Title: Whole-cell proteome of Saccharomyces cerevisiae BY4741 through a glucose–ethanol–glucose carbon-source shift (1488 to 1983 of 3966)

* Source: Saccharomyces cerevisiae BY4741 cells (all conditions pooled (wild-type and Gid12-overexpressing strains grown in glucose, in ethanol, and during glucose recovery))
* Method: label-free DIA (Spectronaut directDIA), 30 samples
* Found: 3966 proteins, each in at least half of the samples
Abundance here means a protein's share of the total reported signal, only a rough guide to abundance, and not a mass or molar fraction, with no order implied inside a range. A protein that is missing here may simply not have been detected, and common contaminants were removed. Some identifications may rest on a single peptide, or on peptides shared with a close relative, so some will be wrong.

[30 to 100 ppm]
* ACF2, Glucan endo-1,3-beta-D-glucosidase 2 [Q12168]
* ACL4, Assembly chaperone of RPL4 [Q03771]
* ADE8, Phosphoribosylglycinamide formyltransferase [P04161]
* ADR1, Regulatory protein ADR1 [P07248]
* AFG3, Mitochondrial inner membrane m-AAA protease component YTA10 [P39925]
* AIM18, Altered inheritance of mitochondria protein 18, mitochondrial [P38884]
* AIM7, Protein AIM7 [Q12156]
* AIR1, Protein AIR1 [P40507]
* AKR1, Palmitoyltransferase AKR1 [P39010]
* ALG12, Dol-P-Man:Man(7)GlcNAc(2)-PP-Dol alpha-1,6-mannosyltransferase [P53730]
* ALR1, Magnesium transporter ALR1 [Q08269]
* AMD1, AMP deaminase [P15274]
* AMS1, Alpha-mannosidase [P22855]
* APL2, AP-1 complex subunit beta-1 [P36000]
* APL4, AP-1 complex subunit gamma-1 [Q12028]
* APL5, AP-3 complex subunit delta [Q08951]
* APN1, Apurinic-apyrimidinic endonuclease 1 [P22936]
* APT2, Adenine phosphoribosyltransferase 2 [P36973]
* ARE2, Sterol O-acyltransferase 2 [P53629]
* ARG1, Argininosuccinate synthase [P22768]
* ARG7, Arginine biosynthesis bifunctional protein ArgJ, mitochondrial [Q04728]
* ARG82, Inositol polyphosphate multikinase [P07250]
* ARL1, ADP-ribosylation factor-like protein 1 [P38116]
* ARP4, Actin-related protein 4 [P80428]
* ARP7, Actin-related protein 7 [Q12406]
* ARP9, Actin-like protein ARP9 [Q05123]
* ATG33, Autophagy-related protein 33 [Q06485]
* ATG44, Mitofissin [Q2V2P4]
* ATP11, Protein ATP11, mitochondrial [P32453]
* AVL9, Late secretory pathway protein AVL9 [Q12500]
* BDF1, Bromodomain-containing factor 1 [P35817]
* BDP1, Transcription factor TFIIIB component B'' [P46678]
* BET3, Trafficking protein particle complex subunit BET3 [P36149]
* BET4, Geranylgeranyl transferase type-2 subunit alpha [Q00618]
* BLM10, Proteasome activator BLM10 [P43583]
* BNA5, Kynureninase [Q05979]
* BNI1, Protein BNI1 [P41832]
* BOS1, Protein transport protein BOS1 [P25385]
* BRE1, E3 ubiquitin-protein ligase BRE1 [Q07457]
* BRO1, Vacuolar-sorting protein BRO1 [P48582]
* BUD21, U3 small nucleolar RNA-associated protein 16 [Q08492]
* BUD23, 18S rRNA (guanine(1575)-N(7))-methyltransferase [P25627]
* BUD27, Bud site selection protein 27 [P43573]
* BUG1, Binder of USO1 and GRH1 protein 1 [Q12191]
* BUR6, Negative cofactor 2 complex subunit alpha [P40096]
* CAB2, Phosphopantothenate--cysteine ligase CAB2 [P40506]
* CAB3, Coenzyme A biosynthesis protein 3 [P36076]
* CAF16, CCR4-associated factor 16 [P43569]
* CAF20, Cap-associated protein CAF20 [P12962]
* CAT5, 5-demethoxyubiquinone hydroxylase, mitochondrial [P41735]
* CBF1, Centromere-binding protein 1 [P17106]
* CBK1, Serine/threonine-protein kinase CBK1 [P53894]
* CBP3, Protein CBP3, mitochondrial [P21560]
* CBP6, Cytochrome B pre-mRNA-processing protein 6 [P07253]
* CCC1, Protein CCC1 [P47818]
* CCR4, CCR4-Not complex 3'-5'-exoribonuclease subunit Ccr4 [P31384]
* CDC11, Cell division control protein 11 [P32458]
* CDC14, Tyrosine-protein phosphatase CDC14 [Q00684]
* CDC34, Ubiquitin-conjugating enzyme E2-34 kDa [P14682]
* CDC36, General negative regulator of transcription subunit 2 [P06100]
* CDC55, Protein phosphatase PP2A regulatory subunit B [Q00362]
* CEX1, Cytoplasmic export protein 1 [Q12453]
* CFT1, Protein CFT1 [Q06632]
* CHO1, CDP-diacylglycerol--serine O-phosphatidyltransferase [P08456]
* CHS3, Chitin synthase 3 [P29465]
* CKA1, Casein kinase II subunit alpha [P15790]
* CKB2, Casein kinase II subunit beta' [P38930]
* CMK2, Calcium/calmodulin-dependent protein kinase II [P22517]
* CNS1, Hsp70/Hsp90 co-chaperone CNS1 [P33313]
* COG6, Conserved oligomeric Golgi complex subunit 6 [P53959]
* COQ1, Hexaprenyl pyrophosphate synthase, mitochondrial [P18900]
* COQ2, 4-hydroxybenzoate polyprenyltransferase, mitochondrial [P32378]
* COX14, Cytochrome c oxidase assembly protein COX14 [P39103]
* COX5B, Cytochrome c oxidase subunit 5B, mitochondrial [P00425]
* COY1, Protein CASP [P34237]
* CPT1, Cholinephosphotransferase 1 [P17898]
* CSL4, Exosome complex component CSL4 [P53859]
* CTR9, RNA polymerase-associated protein CTR9 [P89105]
* CUE1, Coupling of ubiquitin conjugation to ER degradation protein 1 [P38428]
* CWC25, Pre-mRNA-splicing factor CWC25 [P53854]
* CWH41, Mannosyl-oligosaccharide glucosidase [P53008]
* CYC3, Holocytochrome-c synthase [P06182]
* CYC7, Cytochrome c isoform 2 [P00045]
* CYC8, General transcriptional corepressor CYC8 [P14922]
* CYM1, Presequence protease, mitochondrial [P32898]
* DAM1, DASH complex subunit DAM1 [P53267]
* DAP1, Damage response protein 1 [Q12091]
* DBF2, Cell cycle protein kinase DBF2 [P22204]
* DBP7, ATP-dependent RNA helicase DBP7 [P36120]
* DBP8, ATP-dependent RNA helicase DBP8 [P38719]
* DCP2, m7GpppN-mRNA hydrolase [P53550]
* DFM1, DER1-like family member protein 1 [Q12743]
* DIA4, Serine--tRNA ligase, mitochondrial [P38705]
* DLD3, D-2-hydroxyglutarate--pyruvate transhydrogenase DLD3 [P39976]
* DOA1, Protein DOA1 [P36037]
* DOM34, Protein DOM34 [P33309]
* DOS2, Protein DOS2 [P54858]
* DPP1, Diacylglycerol pyrophosphate phosphatase 1 [Q05521]
* DSE4, Glucan endo-1,3-beta-D-glucosidase 1 [P53753]
* DSS4, Protein DSS4 [P32601]
* DTD1, D-aminoacyl-tRNA deacylase [Q07648]
* DUT1, Deoxyuridine 5'-triphosphate nucleotidohydrolase [P33317]
* ECM29, Proteasome component ECM29 [P38737]
* ECM4, Glutathione S-transferase omega-like 2 [P36156]
* EDC3, Enhancer of mRNA-decapping protein 3 [P39998]
* EFG1, rRNA-processing protein EFG1 [Q3E705]
* EFM4, Protein-lysine N-methyltransferase EFM4 [P40516]
* EFM5, Protein-lysine N-methyltransferase EFM5 [P53200]
* ELF1, Transcription elongation factor 1 [P36053]
* ELO1, Fatty acid elongase 1 [P39540]
* EMC10, Endoplasmic reticulum membrane protein complex subunit 10 [Q12025]
* EMC4, ER membrane protein complex subunit 4 [P53073]
* ENA2, Sodium/potassium exporting P-type ATPase 2 [Q01896]
* END3, Actin cytoskeleton-regulatory complex protein END3 [P39013]
* ENP2, Ribosome biogenesis protein ENP2 [P48234]
* ENT1, Epsin-1 [Q12518]
* ENT2, Epsin-2 [Q05785]
* ENT4, Epsin-4 [Q07872]
* EPS1, ER-retained PMA1-suppressing protein 1 [P40557]
* ERG28, Ergosterol biosynthetic protein 28 [P40030]
* ERP2, Protein ERP2 [P39704]
* ERP3, Protein ERP3 [Q12403]
* ERP4, Protein ERP4 [Q12450]
* ERV46, ER-derived vesicles protein ERV46 [P39727]
* ESF2, Pre-rRNA-processing protein ESF2 [P53743]
* EUG1, Protein disulfide-isomerase EUG1 [P32474]
* EXG1, Glucan 1,3-beta-glucosidase I/II [P23776]
* EXP1, ER export of PMA1 protein 1 [Q07541]
* FBP26, Fructose-2,6-bisphosphatase [P32604]
* FCF2, rRNA-processing protein FCF2 [Q12035]
* FET5, Iron transport multicopper oxidase FET5 [P43561]
* FIS1, Mitochondrial fission 1 protein [P40515]
* FMP10, Uncharacterized mitochondrial membrane protein FMP10 [P40098]
* FMP41, Oxaloacetate tautomerase FMP41, mitochondrial [P53889]
* FMP46, Putative redox protein FMP46, mitochondrial [P36141]
* FOL1, Folic acid synthesis protein FOL1 [P53848]
* FRA1, Putative Xaa-Pro aminopeptidase FRA1 [Q07825]
* FRE1, Ferric/cupric reductase transmembrane component 1 [P32791]
* FUS3, Mitogen-activated protein kinase FUS3 [P16892]
* FYV4, Small ribosomal subunit protein mS41 [P38783]
* GCD10, tRNA (adenine(58)-N(1))-methyltransferase non-catalytic subunit TRM6 [P41814]
* GCR2, Glycolytic genes transcriptional activator GCR2 [Q01722]
* GGA1, ADP-ribosylation factor-binding protein GGA1 [Q06336]
* GIM3, Prefoldin subunit 4 [P53900]
* GIM4, Prefoldin subunit 2 [P40005]
* GIN4, Serine/threonine-protein kinase GIN4 [Q12263]
* GIR2, Protein GIR2 [Q03768]
* GLE2, mRNA export factor GLE2 [P40066]
* GNA1, Glucosamine 6-phosphate N-acetyltransferase [P43577]
* GPA1, Guanine nucleotide-binding protein alpha-1 subunit [P08539]
* GSH1, Glutamate--cysteine ligase [P32477]
* GTS1, Protein GTS1 [P40956]
* GUF1, Translation factor GUF1, mitochondrial [P46943]
* GUT1, Glycerol kinase [P32190]
* GYP5, GTPase-activating protein GYP5 [Q12344]
* HBT1, Protein HBT1 [Q07653]
* HCA4, ATP-dependent RNA helicase HCA4 [P20448]
* HEM12, Uroporphyrinogen decarboxylase [P32347]
* HEM14, Protoporphyrinogen oxidase [P40012]
* HEM4, Uroporphyrinogen-III synthase [P06174]
* HER1, HMG2-induced ER-remodeling protein 1 [Q12276]
* HIS5, Histidinol-phosphate aminotransferase [P07172]
* HMG1, 3-hydroxy-3-methylglutaryl-coenzyme A reductase 1 [P12683]
* HPM1, Histidine protein methyltransferase 1 [P40481]
* HRB1, Serine/arginine (SR)-type shuttling mRNA binding protein HRB1 [P38922]
* HRR25, Casein kinase I homolog HRR25 [P29295]
* HXT2, High-affinity glucose transporter HXT2 [P23585]
* IES6, Chromatin-remodeling complex subunit IES6 [P32617]
* IGO1, mRNA stability protein IGO1 [P53897]
* ILM1, Protein ILM1 [P47155]
* IMG1, Large ribosomal subunit protein bL19m [P25626]
* IMP3, U3 small nucleolar ribonucleoprotein protein IMP3 [P32899]
* IRC6, Increased recombination centers protein 6 [P43615]
* ISU1, Iron sulfur cluster assembly protein 1, mitochondrial [Q03020]
* ISW1, ISWI chromatin-remodeling complex ATPase ISW1 [P38144]
* KTI12, Protein KTI12 [P34253]
* LAM6, Membrane-anchored lipid-binding protein LAM6 [Q08001]
* LAS17, Proline-rich protein LAS17 [Q12446]
* LCB1, Serine palmitoyltransferase 1 [P25045]
* LEM3, Phospholipid-transporting ATPase accessory subunit LEM3 [P42838]
* LEU9, 2-isopropylmalate synthase 2, mitochondrial [Q12166]
* LIP1, Ceramide synthase subunit LIP1 [Q03579]
* LSB1, LAS seventeen-binding protein 1 [P53281]
* LSB5, LAS seventeen-binding protein 5 [P25369]
* LSM1, LSM1-LSM7 complex subunit LSM1 [P47017]
* LTP1, Low molecular weight phosphotyrosine protein phosphatase [P40347]
* MAK5, ATP-dependent RNA helicase MAK5 [P38112]
* MAP2, Methionine aminopeptidase 2 [P38174]
* MCA1, Metacaspase-1 [Q08601]
* MCM2, DNA replication licensing factor MCM2 [P29469]
* MCM4, DNA replication licensing factor MCM4 [P30665]
* MCM6, DNA replication licensing factor MCM6 [P53091]
* MCM7, DNA replication licensing factor MCM7 [P38132]
* MCY1, Putative mitochondrial cysteine synthase [P53206]
* MDJ1, DnaJ homolog 1, mitochondrial [P35191]
* MDM20, N-terminal acetyltransferase B complex subunit MDM20 [Q12387]
* MED6, Mediator of RNA polymerase II transcription subunit 6 [P38782]
* MED8, Mediator of RNA polymerase II transcription subunit 8 [P38304]
* MET12, Methylenetetrahydrofolate reductase 1 [P46151]
* MET5, Sulfite reductase [NADPH] subunit beta [P47169]
* MET7, Folylpolyglutamate synthase [Q08645]
* MGM1, Dynamin-like GTPase MGM1, mitochondrial [P32266]
* MGR2, Protein MGR2 [Q02889]
* MHP1, MAP-homologous protein 1 [P43638]
* MIC12, MICOS complex subunit MIC12 [P38341]
* MKT1, Post-transcriptional regulator MKT1 [P40850]
* MLP2, Protein MLP2 [P40457]
* MMS2, Ubiquitin-conjugating enzyme variant MMS2 [P53152]
* MNN11, Probable alpha-1,6-mannosyltransferase MNN11 [P46985]
* MNP1, Large ribosomal subunit protein bL12m [P53163]
* MON2, Protein MON2 [P48563]
* MOT2, General negative regulator of transcription subunit 4 [P34909]
* MPD1, Protein disulfide-isomerase MPD1 [Q12404]
* MRP1, Small ribosomal subunit protein mS43 [P10662]
* MRP4, Small ribosomal subunit protein uS2m [P32902]
* MRP51, Small ribosomal subunit protein bS1m [Q02950]
* MRP7, Large ribosomal subunit protein bL27m [P12687]
* MRPL1, Large ribosomal subunit protein uL1m [Q04599]
* MRPL17, Large ribosomal subunit protein mL46 [P36528]
* MRPL19, Large ribosomal subunit protein uL11m [P53875]
* MRPL3, Large ribosomal subunit protein mL44 [P36516]
* MRPL33, Large ribosomal subunit protein uL30m [P20084]
* MRPL4, Large ribosomal subunit protein uL29m [P36517]
* MRPL8, Large ribosomal subunit protein bL17m [P22353]
* MRPS17, Small ribosomal subunit protein uS17m [Q03246]
* MRPS28, Small ribosomal subunit protein uS15m [P21771]
* MRPS5, Small ribosomal subunit protein uS5m [P33759]
* MRPS8, Small ribosomal subunit protein uS8m [Q03799]
* MRS6, Rab proteins geranylgeranyltransferase component A [P32864]
* MSC3, Meiotic sister-chromatid recombination protein 3 [Q05812]
* MSD1, Aspartate--tRNA ligase, mitochondrial [P15179]
* MSH6, DNA mismatch repair protein MSH6 [Q03834]
* MYO3, Myosin-3 [P36006]
* NAM7, ATP-dependent helicase NAM7 [P30771]
* NAR1, Cytosolic Fe-S cluster assembly factor NAR1 [P23503]
* NCA2, Nuclear control of ATPase protein 2 [Q12374]
* NCS2, Cytoplasmic tRNA 2-thiolation protein 2 [P53923]
* NGR1, Negative growth regulatory protein NGR1 [P32831]
* NMT1, Glycylpeptide N-tetradecanoyltransferase [P14743]
* NOB1, 20S-pre-rRNA D-site endonuclease NOB1 [Q08444]
* NOC3, Nucleolar complex-associated protein 3 [Q07896]
* NOP16, Nucleolar protein 16 [P40007]
* NOP53, Ribosome biogenesis protein NOP53 [Q12080]
* NOP9, Nucleolar protein 9 [P47077]
* NOT3, General negative regulator of transcription subunit 3 [P06102]
* NOT5, General negative regulator of transcription subunit 5 [Q12514]
* NPL4, Nuclear protein localization protein 4 [P33755]
* NPL6, Chromatin structure-remodeling complex subunit RSC7 [P32832]
* NPR2, Nitrogen permease regulator 2 [P39923]
* NRD1, Protein NRD1 [P53617]
* NSG2, Protein NSG2 [P53898]
* NUP1, Nucleoporin NUP1 [P20676]
* NUP116, Nucleoporin NUP116/NSP116 [Q02630]
* NUP133, Nucleoporin NUP133 [P36161]
* NUP145, Nucleoporin NUP145 [P49687]
* NUP170, Nucleoporin NUP170 [P38181]
* NUP188, Nucleoporin NUP188 [P52593]
* NUP60, Nucleoporin NUP60 [P39705]
* ORM2, Protein ORM2 [Q06144]
* OSM1, Fumarate reductase 2 [P21375]
* OST2, Dolichyl-diphosphooligosaccharide--protein glycosyltransferase subunit OST2 [P46964]
* OST3, Dolichyl-diphosphooligosaccharide--protein glycosyltransferase subunit 3 [P48439]
* PAL1, Protein PAL1 [Q05518]
* PAM1, Protein PAM1 [P37304]
* PAM16, Mitochondrial import inner membrane translocase subunit TIM16 [P42949]
* PAM18, Mitochondrial import inner membrane translocase subunit TIM14 [Q07914]
* PAN5, 2-dehydropantoate 2-reductase [P38787]
* PAN6, Pantoate--beta-alanine ligase [P40459]
* PBP4, Protein PBP4 [Q07362]
* PBR1, Uncharacterized oxidoreductase YNL181W [P53878]
* PBY1, Probable tubulin--tyrosine ligase PBY1 [P38254]
* PCT1, Choline-phosphate cytidylyltransferase [P13259]
* PEX25, Peroxisomal membrane protein PEX25 [Q02969]
* PEX30, Peroxisomal membrane protein PEX30 [Q06169]
* PGA2, Processing of GAS1 and ALP protein 2 [P53903]
* PHO3, Constitutive acid phosphatase [P24031]
* PIC2, Mitochondrial phosphate carrier protein 2 [P40035]
* PIN4, RNA-binding protein PIN4 [P34217]
* PLP2, Phosducin-like protein 2 [Q12017]
* PMA2, Plasma membrane ATPase 2 [P19657]
* PMC1, Calcium-transporting ATPase 2 [P38929]
* PMT6, Dolichyl-phosphate-mannose--protein mannosyltransferase 6 [P42934]
* PMU1, Probable phosphoglycerate mutase PMU1 [P36069]
* PNP1, Purine nucleoside phosphorylase [Q05788]
* POL1, DNA polymerase alpha catalytic subunit A [P13382]
* POL5, rDNA transcriptional regulator POL5 [P39985]
* POM152, Nucleoporin POM152 [P39685]
* POM33, Pore membrane protein of 33 kDa [Q12164]
* PPN1, Endopolyphosphatase [Q04119]
* PPX1, Polyphosphatase [P38698]
* PRE1, Proteasome subunit beta type-4 [P22141]
* PRE4, Proteasome subunit beta type-7 [P30657]
* PRI1, DNA primase small subunit [P10363]
* PRM15, Phosphoribomutase [Q03262]
* PRM5, Pheromone-regulated membrane protein 5 [P40476]
* PRS2, Ribose-phosphate pyrophosphokinase 2 [P38620]
* PRS4, Ribose-phosphate pyrophosphokinase 4 [P38063]
* PTC5, [Pyruvate dehydrogenase [acetyl-transferring]]-phosphatase 1, mitochondrial [Q12511]
* PTC7, Protein phosphatase 2C homolog 7, mitochondrial [P38797]
* PTH2, Peptidyl-tRNA hydrolase 2 [P34222]
* PTR2, Peptide transporter PTR2 [P32901]
* PUP3, Proteasome subunit beta type-3 [P25451]
* PUS4, tRNA pseudouridine synthase 4 [P48567]
* PWP2, Periodic tryptophan protein 2 [P25635]
* PXL1, Paxillin-like protein 1 [P36166]
* PXP1, 2-hydroxyacyl-CoA lyase [P39994]
* PYK2, Pyruvate kinase 2 [P52489]
* QCR9, Cytochrome b-c1 complex subunit 9, mitochondrial [P22289]
* RAD27, Flap endonuclease 1 [P26793]
* RAP1, DNA-binding protein RAP1 [P11938]
* RAS1, Ras-like protein 1 [P01119]
* RAT1, 5'-3' exoribonuclease 2 [Q02792]
* RCF1, Respiratory supercomplex factor 1, mitochondrial [Q03713]
* RCL1, rRNA processing protein RCL1 [Q08096]
* RDH54, DNA repair and recombination protein RDH54 [P38086]
* REB1, DNA-binding protein REB1 [P21538]
* REP1, Partitioning protein REP1 [P03871]
* RET1, DNA-directed RNA polymerase III subunit RPC2 [P22276]
* REX2, Oligoribonuclease, mitochondrial [P54964]
* RFA3, Replication factor A protein 3 [P26755]
* RFC4, Replication factor C subunit 4 [P40339]
* RFS1, Protein RFS1 [P38234]
* RHB1, GTP-binding protein RHB1 [P25378]
* RIA1, Ribosome assembly protein 1 [P53893]
* RIB5, Riboflavin synthase [P38145]
* RIX1, Pre-rRNA-processing protein RIX1 [P38883]
* RMT2, Protein arginine N-methyltransferase 2 [Q03305]
* ROK1, ATP-dependent RNA helicase ROK1 [P45818]
* ROT2, Glucosidase 2 subunit alpha [P38138]
* RPA12, DNA-directed RNA polymerase I subunit RPA12 [P32529]
* RPA14, DNA-directed RNA polymerase I subunit RPA14 [P50106]
* RPB11, DNA-directed RNA polymerase II subunit RPB11 [P38902]
* RPB5, DNA-directed RNA polymerases I, II, and III subunit RPABC1 [P20434]
* RPB9, DNA-directed RNA polymerase II subunit RPB9 [P27999]
* RPC37, DNA-directed RNA polymerase III subunit RPC5 [P36121]
* RPC82, DNA-directed RNA polymerase III subunit RPC3 [P32349]
* RPD3, Histone deacetylase RPD3 [P32561]
* RPN13, 26S proteasome regulatory subunit RPN13 [O13563]
* RQC2, Ribosome quality control complex subunit 2 [Q12532]
* RRP15, Ribosomal RNA-processing protein 15 [Q06511]
* RRP4, Exosome complex component RRP4 [P38792]
* RRP42, Exosome complex component RRP42 [Q12277]
* RRP43, Exosome complex component RRP43 [P25359]
* RRP46, Exosome complex component RRP46 [P53256]
* RRP6, Exosome complex exonuclease RRP6 [Q12149]
* RRP8, 25S rRNA (adenine(645)-N(1))-methyltransferase [P38961]
* RSA3, Ribosome assembly protein 3 [Q05942]
* RSC3, Chromatin structure-remodeling complex protein RSC3 [Q06639]
* RSC6, Chromatin structure-remodeling complex protein RSC6 [P25632]
* RSC9, Chromatin structure-remodeling complex subunit RSC9 [Q03124]
* RSM23, Small ribosomal subunit protein mS29 [Q01163]
* RSM7, Small ribosomal subunit protein uS7m [P47150]
* RSR1, Ras-related protein RSR1 [P13856]
* SAF1, SCF-associated factor 1 [P38352]
* SAM50, Sorting assembly machinery 50 kDa subunit [P53969]
* SAP155, SIT4-associating protein SAP155 [P43612]
* SAS10, Something about silencing protein 10 [Q12136]
* SBH1, Protein transport protein SBH1 [P52870]
* SCJ1, DnaJ-related protein SCJ1 [P25303]
* SCO2, Protein SCO2, mitochondrial [P38072]
* SCW10, Probable family 17 glucosidase SCW10 [Q04951]
* SDA1, Protein SDA1 [P53313]
* SDO1, Ribosome maturation protein SDO1 [Q07953]
* SDS24, Protein SDS24 [P38314]
* SEC28, Coatomer subunit epsilon [P40509]
* SEC62, Translocation protein SEC62 [P21825]
* SER2, Phosphoserine phosphatase [P42941]
* SFT2, Protein transport protein SFT2 [P38166]
* SGV1, Serine/threonine-protein kinase BUR1 [P23293]
* SHE2, SWI5-dependent HO expression protein 2 [P36068]
* SIN3, Transcriptional regulatory protein SIN3 [P22579]
* SIP2, SNF1 protein kinase subunit beta-2 [P34164]
* SIS2, Phosphopantothenoylcysteine decarboxylase subunit SIS2 [P36024]
* SKI3, Superkiller protein 3 [P17883]
* SKI6, Exosome complex component SKI6 [P46948]
* SKI8, Antiviral protein SKI8 [Q02793]
* SLF1, Protein SLF1 [Q12034]
* SMB1, Small nuclear ribonucleoprotein-associated protein B [P40018]
* SMC3, Structural maintenance of chromosomes protein 3 [P47037]
* SMD1, Small nuclear ribonucleoprotein Sm D1 [Q02260]
* SMD2, Small nuclear ribonucleoprotein Sm D2 [Q06217]
* SMX2, Small nuclear ribonucleoprotein G [P40204]
* SMY2, Protein SMY2 [P32909]
* SNL1, HSP70 co-chaperone SNL1 [P40548]
* SNZ3/SNZ2, Probable pyridoxal 5'-phosphate synthase subunit SNZ3 [P43545]
* SOF1, Protein SOF1 [P33750]
* SOL1, 6-phosphogluconolactonase-like protein 1 [P50278]
* SOL3, 6-phosphogluconolactonase 3 [P38858]
* SPB1, 27S pre-rRNA (guanosine(2922)-2'-O)-methyltransferase [P25582]
* SPC3, Signal peptidase complex subunit 3 [Q12133]
* SPT2, Protein SPT2 [P06843]
* SRL2, Protein SRL2 [Q12020]
* SRP72, Signal recognition particle subunit SRP72 [P38688]
* SSA3, Heat shock protein SSA3 [P09435]
* STE12, Protein STE12 [P13574]
* STE23, A-factor-processing enzyme [Q06010]
* STF2, ATPase-stabilizing factor 15 kDa protein [P16965]
* SUC2, Invertase 2 [P00724]
* SUR2, Sphingolipid C4-hydroxylase SUR2 [P38992]
* SWA2, Auxilin-like clathrin uncoating factor SWA2 [Q06677]
* SYH1, SMY2 homolog 2 [Q02875]
* SYO1, Synchronized import protein 1 [Q07395]
* TAF12, SAGA complex/transcription factor TFIID complex subunit TAF12 [Q03761]
* TAF4, Transcription initiation factor TFIID subunit 4 [P50105]
* TAF5, SAGA complex/transcription factor TFIID complex subunit TAF5 [P38129]
* TAF6, SAGA complex/transcription factor TFIID complex subunit TAF6 [P53040]
* TAH18, NADPH-dependent diflavin oxidoreductase 1 [Q12181]
* TAN1, tRNA acetyltransferase TAN1 [P53072]
* TBF1, Protein TBF1 [Q02457]
* TCM62, Mitochondrial chaperone TCM62 [P38228]
* TFA2, Transcription initiation factor IIE subunit beta [P36145]
* TFB2, General transcription and DNA repair factor IIH subunit TFB2 [Q02939]
* TFG1, Transcription initiation factor IIF subunit alpha [P41895]
* TGL1, Sterol esterase TGL1 [P34163]
* TIM54, Mitochondrial import inner membrane translocase subunit TIM54 [P47045]
* TOA1, Transcription initiation factor IIA large subunit [P32773]
* TOM7, Mitochondrial import receptor subunit TOM7 [P53507]
* TOM71, Protein TOM71 [P38825]
* TPS3, Trehalose synthase complex regulatory subunit TPS3 [P38426]
* TRM732, tRNA (32-2'-O)-methyltransferase regulator TRM732 [Q03496]
* TRP4, Anthranilate phosphoribosyltransferase [P07285]
* TSR4, 20S rRNA accumulation protein 4 [P25040]
* TUB3, Tubulin alpha-3 chain [P09734]
* TVP18, Golgi apparatus membrane protein TVP18 [Q04767]
* TWF1, Twinfilin-1 [P53250]
* TY1A-DR3, Transposon Ty1-DR3 Gag polyprotein [Q12441]
* TY1B-ER2/TY1B-LR1, Transposon Ty1-ER2 Gag-Pol polyprotein [Q03619]
* TYR1, Prephenate dehydrogenase [NADP(+)] [P20049]
* TYW1, S-adenosyl-L-methionine-dependent tRNA 4-demethylwyosine synthase [Q08960]
* UBC9, SUMO-conjugating enzyme UBC9 [P50623]
* UBP14, Ubiquitin carboxyl-terminal hydrolase 14 [P38237]
* UBP15, Ubiquitin carboxyl-terminal hydrolase 15 [P50101]
* UBP2, Ubiquitin carboxyl-terminal hydrolase 2 [Q01476]
* UBR1, E3 ubiquitin-protein ligase UBR1 [P19812]
* UBX2, UBX domain-containing protein 2 [Q04228]
* UFD2, E4 ubiquitin-protein ligase UFD2 [P54860]
* URA10, Orotate phosphoribosyltransferase 2 [P30402]
* URB1, Nucleolar pre-ribosomal-associated protein 1 [P34241]
* URB2, Nucleolar pre-ribosomal-associated protein 2 [P47108]
* URE2, Transcriptional regulator URE2 [P23202]
* UTP11, U3 small nucleolar RNA-associated protein 11 [P34247]
* UTP13, U3 small nucleolar RNA-associated protein 13 [Q05946]
* UTP23, rRNA-processing protein UTP23 [Q12339]
* UTP6, U3 small nucleolar RNA-associated protein 6 [Q02354]
* UTP7, U3 small nucleolar RNA-associated protein 7 [P40055]
* UTR4, Enolase-phosphatase E1 [P32626]
* VAC14, Vacuole morphology and inheritance protein 14 [Q06708]
* VAN1, Mannan polymerase I complex VAN1 subunit [P23642]
* VBA4, Vacuolar basic amino acid transporter 4 [Q04602]
* VIP1, Inositol hexakisphosphate and diphosphoinositol-pentakisphosphate kinase [Q06685]
* VOA1, V0 assembly protein 1 [P53262]
* VPS27, Vacuolar protein sorting-associated protein 27 [P40343]
* VPS4, Vacuolar protein sorting-associated protein 4 [P52917]
* VRP1, Verprolin [P37370]
* VTI1, t-SNARE VTI1 [Q04338]
* WHI2, Growth regulation protein [P12611]
* XKS1, Xylulose kinase [P42826]
* YAT1, Putative mitochondrial carnitine O-acetyltransferase [P80235]
* YBL029C-A, UPF0768 protein YBL029C-A [Q3E756]
* YBR085C-A, Uncharacterized protein YBR085C-A [O43137]
* YBR096W, Probable thioesterase YBR096W [P38256]
* YCF1, Metal resistance protein YCF1 [P39109]
* YCK2, Casein kinase I homolog 2 [P23292]
* YDL012C, Lipid-anchored protein YDL012C [Q12489]
* YDR115W, Large ribosomal subunit protein bL34m [Q04598]
* YDR391C, Uncharacterized protein YDR391C [Q04170]
* YER010C, 4-hydroxy-4-methyl-2-oxoglutarate aldolase [P40011]
* YFH1, Frataxin homolog, mitochondrial [Q07540]
* YFR006W, Uncharacterized peptidase YFR006W [P43590]
* YFR016C, Uncharacterized protein YFR016C [P43597]
* YGL039W, Putative uncharacterized oxidoreductase YGL039W [P53183]
* YGR201C, Putative elongation factor 1 gamma homolog [P42936]
* YGR266W, Uncharacterized protein YGR266W [P53326]
* YHR112C, Uncharacterized trans-sulfuration enzyme YHR112C [P38716]
* YHR127W, Uncharacterized protein YHR127W [P38833]
* YIL108W, Putative zinc metalloproteinase YIL108W [P40483]
* YIM1, Protein YIM1 [P28625]
* YIP4, Protein YIP4 [P53093]
* YJR096W, Uncharacterized oxidoreductase YJR096W [P47137]
* YKL069W, Free methionine-R-sulfoxide reductase [P36088]
* YKL091C, CRAL-TRIO domain-containing protein YKL091C [P33324]
* YLR363W-A, Uncharacterized protein YLR363W-A [Q3E747]
* YLR413W, Cell membrane protein YLR413W [Q06689]
* YME1, Mitochondrial inner membrane i-AAA protease supercomplex subunit YME1 [P32795]
* YML108W, Uncharacterized protein YML108W [Q03759]
* YML6, Large ribosomal subunit protein uL4m [P51998]
* YMR074C, Uncharacterized protein YMR074C [Q04773]
* YNL050C, Uncharacterized protein YNL050C [P53952]
* YNL115C, Uncharacterized vacuolar membrane protein YNL115C [P53925]
* YOR131C, Uncharacterized hydrolase YOR131C [Q12486]
* YPK1, Serine/threonine-protein kinase YPK1 [P12688]
* YPS1, Aspartic proteinase 3 [P32329]
* YPT32, GTP-binding protein YPT32/YPT11 [P51996]
* YVH1, Tyrosine-protein phosphatase YVH1 [Q02256]
* ZRC1, Vacuolar zinc transporter ZRC1 [P20107]
* ZRG17, Protein ZRG17 [P53735]